# CALR, Calreticulin, Homo sapiens (entries 1 to 262 of 1577)

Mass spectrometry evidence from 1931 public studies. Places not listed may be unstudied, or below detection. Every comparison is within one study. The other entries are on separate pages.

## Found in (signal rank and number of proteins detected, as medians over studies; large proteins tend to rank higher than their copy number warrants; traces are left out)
• acute myeloid leukemia cells; #6 of 4300 (1 study)
• ME-1 cells; #7 of 5800 (1 study)
• Huh7 cells (Homo sapiens with MERS coronavirus); #8 of 6900 (1 study)
• astrocytes (Homo sapiens with Human immunodeficiency virus 1 with Severe acute respiratory syndrome coronavirus 2); #9 of 5600 (1 study)
• HL-60 cells; #9 of 4600 (6 studies, 4 to 410)
• stem cell-derived cerebral organoids; #10 of 5600 (1 study)
• QH cells; #8 of 3500 (1 study)
• low-grade serous ovarian cancer cells; #8 of 3400 (1 study)
• OMM2.3 cells; #8 of 3300 (1 study)
• Mono-Mac-6 cells; #11 of 6000 (1 study)
• aortic smooth muscle cells; #11 of 5300 (1 study)
• MM6 cells; #12 of 5900 (1 study)
• astrocytes (Homo sapiens with Severe acute respiratory syndrome coronavirus 2); #12 of 5600 (1 study)
• pancreatic cancer cell lines; #10 of 3500 (1 study)
• HFFF-TERT fibroblasts (Homo sapiens with human cytomegalovirus); #13 of 5800 (1 study)
• PLB-985 cells; #14 of 5900 (1 study)
• OVSAHO cells; #13 of 5000 (1 study)
• TT cells; #17 of 8100 (1 study)
• Hep3B2.1-7 cells; #16 of 6600 (1 study)
• BT40 cells; #14 of 4600 (1 study)
• PL-21 cells; #16 of 5700 (1 study)
• OCI-AML5 cells; #17 of 5900 (1 study)
• UT-7 cells; #17 of 5900 (1 study)
• ML-2 cells; #17 of 5800 (1 study)
• pericytes (Homo sapiens with Severe acute respiratory syndrome coronavirus 2); #18 of 6500 (1 study)
• renal proximal tubular epithelial cells; #20 of 7500 (1 study)
• tumor-associated macrophages; #16 of 4700 (2 studies, 11 to 21)
• iPSC-derived myoblasts; #18 of 5700 (1 study)
• KG-1a cells; #19 of 6000 (1 study)
• EOL-1 cells; #19 of 5900 (1 study)
• retinal pigment epithelium; #21 of 7100 (1 study)
• CD34+ bone marrow cells; #16 of 4100 (1 study)
• THP-1 macrophages (Homo sapiens with Vaccinia virus); #22 of 7200 (1 study)
• SIG-M5 cells; #20 of 5800 (1 study)
• SW1990 cells; #22 of 7000 (1 study)
• valve interstitial cells; #23 of 7600 (1 study)
• urothelial cells (Homo sapiens with BK polyomavirus); #23 of 7500 (1 study)
• renal proximal tubular epithelial cells (Homo sapiens with BK polyomavirus); #23 of 7500 (1 study)
• urothelial cells; #23 of 7500 (1 study)
• TEX cells; #22 of 6800 (1 study)
• U-937 cells; #19 of 4900 (7 studies, 2 to 59)
• Tig120 fibroblasts; #16 of 3500 (1 study)
• hepatic stellate cells; #22 of 6400 (1 study)
• pericytes (Homo sapiens with Human immunodeficiency virus 1 with Severe acute respiratory syndrome coronavirus 2); #23 of 6500 (1 study)
• choroid plexus organoids; #23 of 6300 (1 study)
• fibroblasts (Homo sapiens with Human betaherpesvirus 5); #24 of 6900 (1 study)
• dermal lymphatic endothelial cells; #20 of 4600 (1 study)
• HSMM-C3 cells; #19 of 4100 (1 study)
• KG-1 cells; #23 of 6000 (1 study)
• SCC-25 cells; #17 of 3300 (1 study)
• U1 cells (Homo sapiens with Human immunodeficiency virus 1); #24 of 6400 (1 study)
• DKFZ-BT66 cells; #23 of 5700 (1 study)
• DKFZ-BT40 cells; #23 of 5600 (1 study)
• 2-cell embryo; #24 of 6100 (1 study)
• olfactory neuroepithelial cells; #17 of 2900 (1 study)
• pancreatic duct-like organoids; #23 of 5200 (2 studies, 22 to 24)
• NBL-S cells; #20 of 3900 (1 study)
• OCI-AML2 cells; #24 of 5200 (2 studies, 19 to 28)
• LNCaP AI cells; #27 of 6700 (1 study)
• HFFF2 cells (Homo sapiens with Human betaherpesvirus 5); #28 of 6800 (1 study)
• Kasumi-1 cells; #23 of 4500 (3 studies, 6 to 25)
• limbal epithelial stem cells; #22 of 4100 (1 study)
• THP-1 cells (Homo sapiens with Mycobacterium marinum); #19 of 3100 (1 study)
• pericytes; #28 of 6500 (1 study)
• Flp-In T-REx 293 cells; #32 of 8300 (1 study)
• iPSC-derived astrocytes; #30 of 6800 (4 studies, 18 to 150)
• mature monocyte-derived dendritic cells (Homo sapiens with human herpesvirus 1); #22 of 3800 (1 study)
• cholangiocytes; #31 of 7500 (1 study)
• differentiated neural progenitor cells; #28 of 5900 (1 study)
• SET-2 cells; #28 of 5900 (1 study)
• T-ALL cells; #26 of 4800 (2 studies, 7 to 44)
• SNU-423 cells; #30 of 6600 (1 study)
• monocyte-derived mature dendritic cells (Homo sapiens with Human alphaherpesvirus 2); #23 of 3900 (1 study)
• mature monocyte-derived dendritic cells (Homo sapiens with human herpesvirus 2); #23 of 3800 (1 study)
• liver sinusoidal endothelial cells; #31 of 6800 (1 study)
• peripheral blood leukocytes; #24 of 4100 (1 study)
• KMS-34 cells; #26 of 4700 (1 study)
• placenta barrier model; #32 of 7000 (1 study)
• monocyte-derived mature dendritic cells (Homo sapiens with Human alphaherpesvirus 1); #24 of 3900 (1 study)
• cultured cancer cells; #37 of 8300 (1 study)
• mature monocyte-derived dendritic cells; #25 of 3800 (1 study)
• peripheral blood leukemia cells; #31 of 5600 (3 studies, 30 to 36)
• SKM-1 cells; #32 of 6000 (1 study)
• JJN-3 cells; #38 of 8400 (1 study)
• WM239A cells; #35 of 7200 (1 study)
• NB4 cells; #29 of 4900 (2 studies, 9 to 49)
• peripheral blood AML blasts; #31 of 5500 (1 study)
• HFF-1 cells (Homo sapiens with Monkeypox virus); #23 of 3000 (1 study)
• 1321N1 cells; #44 of 11000 (1 study)
• SD-1 cells; #32 of 5700 (1 study)
• monocyte-derived macrophages; #25 of 3400 (11 studies, middle half 22 to 42)
• bone marrow plasma cells; #30 of 4900 (2 studies, 24 to 36)
• fibroblasts (Homo sapiens with human cytomegalovirus); #35 of 6600 (1 study)
• SaOS-2 cells; #36 of 7000 (1 study)
• microglia; #37 of 7200 (1 study)
• iPSC-derived retinal pigment epithelium; #38 of 7600 (1 study)
• HepAD38 cells; #29 of 4400 (1 study)
• germinal vesicle oocytes; #34 of 6000 (1 study)
• 1411H cells; #20 of 2100 (1 study)
• gastric cancer cell lines; #38 of 7500 (1 study)
• MDA-MB-415 cells; #28 of 4000 (1 study)
• Huh-7 Lunet cells; #23 of 2700 (1 study)
• Ewing sarcoma cells; #38 of 7300 (1 study)
• kidney tubular epithelial cells; #43 of 9200 (1 study)
• H441 cells; #39 of 7600 (3 studies, 28 to 100)
• HGEK-16 gingival keratinocytes (Homo sapiens with Aggregatibacter actinomycetemcomitans); #26 of 3300 (1 study)
• enteroids; #36 of 6300 (1 study)
• metastatic pancreatic ductal adenocarcinoma tumor; #38 of 7000 (1 study)
• RPMI-8226 cells; #32 of 4900 (3 studies, 29 to 36)
• MRC-5 cells (Homo sapiens with Simian adenovirus Y25 with Severe acute respiratory syndrome coronavirus 2); #36 of 5900 (1 study)
• chorionic villi; #16 of 1100 (2 studies, 10 to 22)
• fibroblasts (Homo sapiens with Murine respirovirus); #41 of 7300 (1 study)
• MEL202 R625G-DEG cells; #43 of 7900 (1 study)
• 3D bone model; #28 of 3300 (1 study)
• KYSE-270 cells; #44 of 8300 (1 study)
• NCI-H929 cells; #45 of 8500 (1 study)
• THP-1 cells; #32 of 4400 (18 studies, middle half 18 to 56)
• PEO1 cells; #39 of 6300 (1 study)
• ERα-CALUX cells; #34 of 4700 (1 study)
• monocyte-derived mature dendritic cells; #31 of 3900 (1 study)
• leukemic stem/progenitor cells; #44 of 7800 (1 study)
• HFFF-TERT fibroblasts; #42 of 6900 (2 studies, 39 to 44)
• bladder cancer cell lines; #35 of 4900 (1 study)
• dermal fibroblasts; #37 of 5300 (10 studies, middle half 24 to 50)
• granulosa cells; #32 of 4000 (4 studies, 7 to 62)
• CD8+ T cell clones; #27 of 2800 (1 study)
• iPSC-derived cardiac cells; #42 of 6800 (1 study)
• LS180 cells; #53 of 11000 (1 study)
• 451Lu cells; #32 of 4000 (1 study)
• HFFF-TERT fibroblasts (Homo sapiens with Vaccinia virus); #42 of 6900 (2 studies, 33 to 52)
• astrocytes; #33 of 4000 (3 studies, 16 to 56)
• lymphoblastoid cells; #32 of 3600 (2 studies, 25 to 39)
• C-28/I2 cells; #33 of 3800 (1 study)
• HMC3 cells; #48 of 8100 (2 studies, 32 to 64)
• NLF cells; #32 of 3600 (1 study)
• HFFF-TERT fibroblasts (Homo sapiens with Human betaherpesvirus 5); #45 of 7000 (2 studies, 35 to 55)
• iPSC-derived neural cells; #49 of 8300 (1 study)
• stem cell-derived islets; #37 of 4700 (1 study)
• BT-549 cells; #42 of 5900 (4 studies, 18 to 130)
• testicular peritubular cells; #28 of 2600 (2 studies, 26 to 29)
• bone marrow mesenchymal progenitor cells; #32 of 3500 (1 study)
• pancreatic stellate cells; #28 of 2600 (2 studies)
• HFFF2 cells; #45 of 6700 (1 study)
• RH36 cells; #36 of 4300 (1 study)
• Huh7 cells (Homo sapiens with Severe acute respiratory syndrome coronavirus 2); #42 of 5900 (2 studies, 18 to 67)
• WI-38 cells; #28 of 2500 (1 study)
• iPSC-derived macrophages; #38 of 4500 (4 studies, 26 to 72)
• brown adipocytes; #31 of 3100 (1 study)
• LX-2 cells; #48 of 7300 (2 studies, 42 to 54)
• HK-2 cells (Homo sapiens with Severe acute respiratory syndrome coronavirus 2); #37 of 4300 (1 study)
• THP-1 macrophages; #32 of 3200 (11 studies, middle half 23 to 41)
• BeWo b30 cells; #36 of 4000 (1 study)
• lentoid bodies; #53 of 8700 (1 study)
• SK-MEL-28 cells; #48 of 7000 (2 studies, 40 to 55)
• U251 cells; #42 of 5400 (3 studies, 28 to 410)
• HepG2 cells; #44 of 5800 (21 studies, middle half 25 to 80)
• blastocyst; #44 of 5800 (1 study)
• A2780 cells; #46 of 6100 (4 studies, 36 to 130)
• ARPE-19 cells; #48 of 6600 (2 studies, 27 to 68)
• iPS cells; #34 of 3400 (5 studies, 21 to 680)
• meibomian gland carcinoma cells; #36 of 3800 (1 study)
• bone marrow; #36 of 3800 (2 studies, 17 to 56)
• SF188 cells; #31 of 2800 (1 study)
• HT-1080 cells; #42 of 5000 (5 studies, 31 to 95)
• Huh7 cells (Homo sapiens with SARS coronavirus); #48 of 6500 (1 study)
• decidua; #26 of 1900 (1 study)
• PEER cells; #35 of 3400 (1 study)
• proximal tubular epithelial cells; #48 of 6400 (1 study)
• SW1463 cells; #56 of 8600 (1 study)
• Huh7 cells; #49 of 6500 (14 studies, middle half 27 to 84)
• aortic endothelial cells; #48 of 6100 (2 studies, 20 to 75)
• fibroblasts; #46 of 5700 (6 studies, 18 to 120)
• patient-derived glioblastoma cells; #39 of 4100 (1 study)
• MM.1S cells; #46 of 5600 (8 studies, middle half 37 to 110)
• adipose-derived stem cells; #34 of 3100 (1 study)
• bronchial epithelial cells (Homo sapiens with Severe acute respiratory syndrome coronavirus 2); #45 of 5400 (1 study)
• 22Rv1 cells; #44 of 5100 (9 studies, middle half 27 to 160)
• pelvis; #46 of 5400 (1 study)
• BJ-5ta cells; #50 of 6400 (1 study)
• endothelial colony forming cells; #57 of 8300 (1 study)
• THP-1 cells (Homo sapiens with Semliki Forest virus); #44 of 4900 (1 study)
• hTERT RPE-1 cells; #53 of 7100 (3 studies, 49 to 120)
• MDA-MB-468 cells; #47 of 5600 (5 studies, 34 to 160)
• iPSC-derived astrocytes (Homo sapiens with JC polyomavirus); #55 of 7600 (1 study)
• MelJuSo cells; #45 of 5000 (2 studies, 43 to 47)
• AML blasts; #48 of 5800 (2 studies, 30 to 67)
• SK-N-SH cells; #37 of 3300 (1 study)
• CuFi-5 cells; #39 of 3700 (1 study)
• KBM-7 cells; #56 of 7500 (1 study)
• SeAx cells; #38 of 3500 (1 study)
• MOLT-16 cells; #38 of 3400 (1 study)
• A-498 cells; #48 of 5300 (2 studies, 19 to 77)
• HGEK-16 gingival keratinocytes (Homo sapiens with Aggregatibacter aphrophilus); #38 of 3300 (1 study)
• bronchial epithelial cells (Homo sapiens with Severe acute respiratory syndrome-related coronavirus); #49 of 5400 (1 study)
• PC-3 cells; #48 of 5200 (11 studies, middle half 41 to 64)
• low-density neutrophils; #38 of 3200 (1 study)
• stem cell-derived cardiomyocyte aggregates; #42 of 4000 (1 study)
• GP2d cells; #53 of 6200 (1 study)
• bone marrow mesenchymal stromal cells; #47 of 4800 (2 studies, 11 to 83)
• cytotrophoblast progenitor cells; #37 of 2900 (1 study)
• CaOV3 cells; #49 of 5000 (1 study)
• lymphoma cell lines; #66 of 9100 (1 study)
• pluripotent stem cells; #52 of 5600 (1 study)
• bone marrow stromal stem cells; #42 of 3700 (1 study)
• circulating osteoprogenitor cells; #37 of 2900 (1 study)
• EA.hy926 cells; #62 of 7900 (2 studies, 36 to 87)
• iPSC-derived endothelial cells; #57 of 6700 (1 study)
• CCRF-CEM cells; #42 of 3600 (1 study)
• NCI-H1568 cells; #59 of 7200 (1 study)
• N/TERT-1 keratinocytes; #58 of 6900 (1 study)
• brain microvascular endothelial cells; #49 of 4900 (5 studies, 24 to 67)
• SK-N-SH cells (Homo sapiens with Severe acute respiratory syndrome coronavirus 2); #48 of 4600 (1 study)
• testis; #44 of 3900 (2 studies, 37 to 51)
• EBC-1 cells; #50 of 5000 (2 studies, 17 to 83)
• blood outgrowth endothelial cells; #65 of 8300 (1 study)
• intestinal epithelial cell monolayers; #53 of 5500 (1 study)
• OV231 cells; #61 of 7200 (1 study)
• HGEK-16 gingival keratinocytes; #40 of 3100 (1 study)
• SK-N-SH cells (Homo sapiens with Japanese encephalitis virus); #41 of 3200 (1 study)
• dental pulp stem cells; #48 of 4400 (1 study)
• liver endothelial cells; #67 of 8400 (1 study)
• SiHa cells (Homo sapiens with Human papillomavirus type 16); #46 of 3900 (1 study)
• KGN cells; #47 of 4100 (3 studies, 20 to 59)
• cerebral organoids; #54 of 5400 (9 studies, middle half 32 to 67)
• SUM159PT cells; #55 of 5600 (6 studies, 24 to 230)
• vertebra; #56 of 5700 (1 study)
• cardiac endothelial cells; #68 of 8400 (1 study)
• PNT1A cells; #54 of 5300 (1 study)
• 2102Ep cells; #42 of 3200 (1 study)
• MCF7 and T47D cells; #64 of 7400 (1 study)
• AGS cells; #54 of 5300 (3 studies, 47 to 75)
• KM12L4a cells; #56 of 5600 (1 study)
• epidermal keratinocytes; #41 of 2900 (3 studies, 21 to 620)
• hepatocytes; #45 of 3500 (7 studies, 31 to 150)
• MUTZ-3 cells; #49 of 4200 (1 study)
• SK-N-SH cells (Homo sapiens with West Nile virus); #43 of 3200 (1 study)
• NT2-D1 cells; #53 of 4800 (1 study)
• BT12 cells; #37 of 2400 (1 study)
• LP-1 cells; #69 of 8100 (1 study)
• COR-L24 cells; #71 of 8500 (1 study)
• umbilical vein endothelial cells; #50 of 4100 (6 studies, 30 to 77)
• HEK293T cells (Homo sapiens with Severe acute respiratory syndrome coronavirus 2); #56 of 5200 (1 study)
• RS4;11 cells; #59 of 5800 (1 study)
• glioblastoma stem cells; #42 of 2900 (2 studies, 31 to 53)
• kidney organoids; #48 of 3800 (2 studies, 42 to 55)
• myoblasts (Homo sapiens with Zika virus); #45 of 3300 (1 study)
• MDA-MB-436 cells; #32 of 1600 (1 study)
• gingival epithelial cells; #27 of 1100 (1 study)
• 1BR3-hTERT cells; #69 of 7400 (1 study)
• iPSC-derived microglia; #56 of 4800 (4 studies, 33 to 85)
• trophoblast stem cells; #58 of 5200 (2 studies, 57 to 59)
• BxPC-3 cells; #43 of 2800 (4 studies, 19 to 190)
• Hs 578T cells; #60 of 5600 (2 studies, 34 to 87)
• MRC-5 cells; #48 of 3500 (3 studies, 38 to 53)
• mesangial cells; #67 of 6800 (1 study)
• H4 cells; #58 of 5100 (1 study)
• OMM2.5 cells; #47 of 3400 (1 study)
• HSB-2 cells; #47 of 3300 (1 study)
• N/TERT keratinocytes; #56 of 4700 (1 study)
• SCC13 cells; #54 of 4400 (1 study)
• H1975 cells; #45 of 3000 (1 study)
• mammary epithelial and breast cancer cell lines; #54 of 4300 (1 study)